PIGK GPI-anchor transamidase, Sus scrofa

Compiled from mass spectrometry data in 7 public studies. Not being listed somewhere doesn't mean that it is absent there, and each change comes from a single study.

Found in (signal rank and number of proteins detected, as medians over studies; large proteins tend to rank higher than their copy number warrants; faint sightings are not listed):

- anterior pituitary cells; no. 930 of 6400 (1 study)
- pancreas; no. 1600 of 6000 (1 study)
- granulosa cells; no. 1400 of 3700 (2 studies, 660 to 2200)
- oocytes; no. 990 of 1700 (1 study)
- longissimus dorsi muscle; no. 2300 of 5100 (1 study)
- pancreatic ductal organoids; no. 4100 of 8300 (1 study)